**GMFG Glia maturation factor gamma in Homo sapiens (entries 1 to 185 of 371)**

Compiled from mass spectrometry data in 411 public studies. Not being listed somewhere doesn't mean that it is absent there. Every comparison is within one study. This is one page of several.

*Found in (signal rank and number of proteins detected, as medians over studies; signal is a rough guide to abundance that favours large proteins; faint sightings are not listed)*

neutrophils	no. 160 of 2900 (5 studies, 120 to 260)
mobilized peripheral blood CD34+ cells	no. 280 of 8300 (1 study)
CD4+ CAR-T cells	no. 230 of 5100 (1 study)
thymus	no. 180 of 3100 (1 study)
vertebra	no. 250 of 5700 (1 study)
umbilical cord blood	no. 160 of 2200 (1 study)
leukemic stem/progenitor cells	no. 300 of 7800 (1 study)
CD3+ T cells	no. 190 of 3100 (1 study)
low-density neutrophils	no. 200 of 3200 (1 study)
conventional CD4+ T cells	no. 220 of 3000 (1 study)
regulatory T cells	no. 230 of 3100 (1 study)
blood neutrophils	no. 250 of 3500 (10 studies, middle half 220 to 300)
naive T cells	no. 320 of 5400 (1 study)
gastric tumor tissue immune cells	no. 180 of 1600 (1 study)
kidney cortex	no. 140 of 960 (1 study)
activated CD4+ T cells	no. 270 of 3400 (1 study)
memory T cells	no. 340 of 5500 (1 study)
chronic lymphocytic leukemia cells	no. 290 of 3800 (3 studies, 260 to 620)
induced regulatory T cells	no. 280 of 3500 (1 study)
macrophages	no. 300 of 3900 (1 study)
CD8+ CAR-T cells	no. 400 of 6400 (1 study)
CD34+ hematopoietic stem/progenitor cells	no. 440 of 7000 (1 study)
ALL-SIL cells	no. 310 of 3300 (1 study)
CD4+ T cells	no. 400 of 5200 (4 studies, 90 to 1700)
lymphoma cell lines	no. 530 of 9100 (1 study)
MV4-11 cells	no. 440 of 6300 (6 studies, 180 to 1900)
microglia	no. 480 of 7200 (1 study)
PEER cells	no. 350 of 3400 (1 study)
peripheral blood AML blasts	no. 450 of 5500 (1 study)
bone marrow	no. 380 of 3800 (2 studies, 160 to 600)
OPM-2 cells	no. 570 of 8100 (1 study)
MUTZ-3 cells	no. 410 of 4200 (1 study)
monocytes	no. 340 of 2900 (4 studies, 140 to 670)
monocyte-derived dendritic cells	no. 290 of 2100 (1 study)
B-ALL cells	no. 270 of 1800 (1 study)
KG-1a cells	no. 510 of 6000 (1 study)
AML cells	no. 520 of 6000 (3 studies, 290 to 660)
OCI-AML2 cells	no. 510 of 5200 (2 studies, 380 to 640)
gingival crevicular fluid (Homo sapiens with microbial community)	no. 350 of 2500 (1 study)
peripheral blood leukemia cells	no. 530 of 5600 (3 studies, 500 to 770)
SET-2 cells	no. 550 of 5900 (1 study)
LOUCY cells	no. 430 of 3600 (1 study)
OCI-AML5 cells	no. 550 of 5900 (1 study)
MOLM-13 cells	no. 500 of 4800 (4 studies, 120 to 2100)
MEG-01 cells	no. 620 of 7300 (2 studies, 580 to 670)
MM.1S cells	no. 560 of 5600 (8 studies, middle half 460 to 700)
blood platelets	no. 340 of 1900 (3 studies, 300 to 550)
KMS-34 cells	no. 530 of 4700 (1 study)
HPB-ALL cells	no. 440 of 3200 (1 study)
THP-1 macrophages (Homo sapiens with Vaccinia virus)	no. 670 of 7200 (1 study)
T cells	no. 480 of 3700 (7 studies, 160 to 1500)
EOL-1 cells	no. 610 of 5900 (1 study)
OCI cells	no. 430 of 2900 (1 study)
Kasumi-1 cells	no. 540 of 4500 (3 studies, 390 to 590)
Jurkat cells	no. 570 of 5000 (18 studies, middle half 410 to 990)
CD4+CCR6+ T cells	no. 590 of 5000 (1 study)
intermediate monocytes	no. 540 of 4100 (1 study)
skin-derived mast cells	no. 550 of 4100 (1 study)
monocyte-derived macrophages	no. 580 of 4300 (9 studies, middle half 460 to 750)
THP-1 cells (Homo sapiens with Semliki Forest virus)	no. 620 of 4900 (1 study)
skin mast cells	no. 480 of 2900 (1 study)
OCI-AML3 cells	no. 590 of 4300 (3 studies, 450 to 1100)
THP-1 macrophages	no. 510 of 3200 (11 studies, middle half 370 to 700)
NALM-6 cells	no. 840 of 8100 (1 study)
UT-7 cells	no. 720 of 5900 (1 study)
P12-ICHIKAWA cells	no. 540 of 3300 (1 study)
MOLT-16 cells	no. 550 of 3400 (1 study)
MOLT-4 cells	no. 720 of 5600 (2 studies, 680 to 760)
pleura	no. 730 of 5500 (1 study)
RS4;11 cells	no. 770 of 5800 (1 study)
PL-21 cells	no. 760 of 5700 (1 study)
pelvis	no. 750 of 5400 (1 study)
CD8+ T cells	no. 490 of 2400 (4 studies, 200 to 1200)
dermal lymphatic endothelial cells	no. 690 of 4600 (1 study)
THP-1 cells	no. 710 of 4800 (17 studies, middle half 380 to 1400)
AMO-1 cells	no. 640 of 3900 (2 studies, 530 to 760)
AML blasts	no. 790 of 5800 (2 studies, 540 to 1000)
iPSC-derived microglia	no. 720 of 4800 (4 studies, 380 to 1100)
blood	no. 620 of 3400 (1 study)
HSB-2 cells	no. 610 of 3300 (1 study)
HMy2.C1R cells	no. 940 of 7700 (1 study)
CCRF-CEM cells	no. 650 of 3600 (1 study)
ME-1 cells	no. 830 of 5800 (1 study)
peripheral blood leukocytes	no. 700 of 4100 (1 study)
CD34+ bone marrow cells	no. 710 of 4100 (1 study)
platelets	no. 620 of 3100 (7 studies, 200 to 830)
SKM-1 cells	no. 860 of 6000 (1 study)
monocytes (Homo sapiens with Zika virus)	no. 600 of 2800 (1 study)
iPSC-derived macrophages	no. 760 of 4500 (4 studies, 630 to 1400)
KG-1 cells	no. 880 of 6000 (1 study)
circulating osteoprogenitor cells	no. 630 of 2900 (1 study)
LP-1 cells	no. 1100 of 8100 (1 study)
SUP-T1 cells	no. 610 of 2700 (2 studies, 430 to 790)
bronchoalveolar lavage fluid	no. 520 of 1900 (4 studies, 260 to 740)
liver endothelial cells	no. 1100 of 8400 (1 study)
blood serum	no. 440 of 1300 (1 study)
Mono-Mac-6 cells	no. 940 of 6000 (1 study)
tonsil	no. 730 of 3600 (2 studies, 490 to 970)
peripheral blood mononuclear cells	no. 940 of 5900 (5 studies, 230 to 3200)
adipose tissue mast cells	no. 670 of 3000 (1 study)
white blood cells	no. 560 of 2100 (2 studies, 220 to 910)
uterine fluid	no. 600 of 2400 (1 study)
gingival crevicular fluid	no. 370 of 880 (1 study)
sputum	no. 390 of 960 (3 studies, 330 to 540)
PLB-985 cells	no. 960 of 5900 (1 study)
ML-2 cells	no. 960 of 5800 (1 study)
Ramos cells	no. 940 of 5500 (4 studies, 860 to 1500)
leukocytes	no. 380 of 880 (1 study)
lung adenocarcinoma	no. 890 of 4800 (2 studies, 580 to 1200)
pelvis bone marrow	no. 950 of 5500 (1 study)
bone marrow leukemic blasts	no. 600 of 2200 (1 study)
head and neck squamous cell carcinoma tumor	no. 1200 of 9200 (1 study)
skull	no. 850 of 4200 (2 studies, 500 to 1200)
B cells	no. 880 of 4400 (2 studies, 720 to 1000)
thyroid gland	no. 500 of 1400 (1 study)
saliva	no. 400 of 840 (2 studies, 290 to 510)
naive B cells	no. 790 of 3300 (2 studies, 670 to 910)
HEL cells	no. 1000 of 5500 (1 study)
drain fluid	no. 550 of 1500 (1 study)
bone marrow plasma cells	no. 1000 of 4900 (2 studies, 800 to 1300)
Burkitt lymphoma tumor	no. 1000 of 4900 (1 study)
T-ALL cells	no. 1000 of 4800 (2 studies, 910 to 1100)
TEX cells	no. 1200 of 6800 (1 study)
trophectoderm-like cells	no. 1400 of 8600 (1 study)
thrombus	no. 720 of 2300 (1 study)
intervertebral disc (Homo sapiens with Mycobacterium tuberculosis)	no. 560 of 1400 (1 study)
skull bone marrow	no. 990 of 4300 (1 study)
intervertebral disc	no. 560 of 1400 (1 study)
THP-1 cells (Homo sapiens with Mycobacterium marinum)	no. 840 of 3100 (1 study)
red blood cells	no. 440 of 840 (3 studies, 390 to 540)
SK-N-BE(2) cells	no. 1300 of 7600 (1 study)
lung	no. 970 of 3900 (6 studies, 480 to 2200)
nasal secretions	no. 590 of 1400 (1 study)
HL-60 cells	no. 1100 of 4600 (6 studies, 180 to 3100)
SIG-M5 cells	no. 1200 of 5800 (1 study)
monocyte-derived mature dendritic cells (Homo sapiens with Human alphaherpesvirus 2)	no. 1000 of 3900 (1 study)
nasal mucosa	no. 1000 of 4000 (1 study)
surgical drain fluid	no. 680 of 1700 (1 study)
vertebra bone marrow	no. 1200 of 5400 (1 study)
colon organoids	no. 1400 of 6800 (1 study)
monocyte-derived mature dendritic cells (Homo sapiens with Human alphaherpesvirus 1)	no. 1000 of 3900 (1 study)
melanoma	no. 1300 of 6100 (2 studies, 830 to 1800)
liver sinusoidal endothelial cells	no. 1400 of 6800 (1 study)
sonicate fluid	no. 740 of 1900 (2 studies, 680 to 790)
gingival fibroblasts (Homo sapiens with Human alphaherpesvirus 1)	no. 1200 of 5200 (1 study)
MM6 cells	no. 1300 of 5900 (1 study)
mature monocyte-derived dendritic cells (Homo sapiens with human herpesvirus 2)	no. 1100 of 3800 (1 study)
tumor interstitial fluid	no. 820 of 2200 (1 study)
U937 cells	no. 1300 of 5400 (6 studies, 680 to 3200)
RPMI-8226 cells	no. 1400 of 6200 (2 studies, 880 to 1800)
carotid atherosclerotic plaque	no. 990 of 3000 (2 studies, 910 to 1100)
lymphoblastoid cells	no. 940 of 2700 (1 study)
distal colon	no. 720 of 1600 (1 study)
liver metastasis	no. 1600 of 7000 (1 study)
blood outgrowth endothelial cells	no. 1700 of 8300 (1 study)
fibroblastic foci	no. 990 of 2700 (1 study)
OSU-CLL cells	no. 550 of 840 (1 study)
SD-1 cells	no. 1400 of 5700 (1 study)
proximal colon	no. 750 of 1600 (1 study)
myotubes	no. 1300 of 4800 (1 study)
HEL92.1.7 cells	no. 1500 of 5800 (1 study)
cardiac endothelial cells	no. 1800 of 8400 (1 study)
monocyte-derived mature dendritic cells	no. 1200 of 3900 (1 study)
colorectal tumor	no. 1500 of 6100 (3 studies, 1200 to 2800)
epithelium overlying fibroblastic foci	no. 1000 of 2500 (1 study)
reticulocytes	no. 690 of 1200 (1 study)
breast	no. 1600 of 5900 (3 studies, 490 to 2600)
urinary bladder	no. 1400 of 4600 (1 study)
placental villi (Homo sapiens with Zika virus)	no. 1200 of 3200 (1 study)
gastric tumor stroma	no. 840 of 1500 (1 study)
mature monocyte-derived dendritic cells (Homo sapiens with human herpesvirus 1)	no. 1300 of 3800 (1 study)
dermal interstitial fluid	no. 780 of 1300 (1 study)
pancreatic tumor	no. 1600 of 5100 (4 studies, 980 to 1700)
PSN1 cells	no. 2100 of 8900 (1 study)
KBM-7 cells	no. 1900 of 7500 (1 study)
oral squamous cell carcinoma	no. 1500 of 4600 (1 study)
lung endothelial cells	no. 2100 of 8500 (1 study)
ascending colon	no. 1100 of 2300 (1 study)
C1R cells	no. 1100 of 2200 (1 study)
terminal ileum	no. 930 of 1500 (1 study)
alveoli	no. 900 of 1400 (1 study)
gastric tumor tissue	no. 930 of 1500 (1 study)
endothelial colony forming cells	no. 2200 of 8300 (1 study)
temporal lobe	no. 1500 of 3800 (1 study)
KARPAS-45 cells	no. 1400 of 3400 (1 study)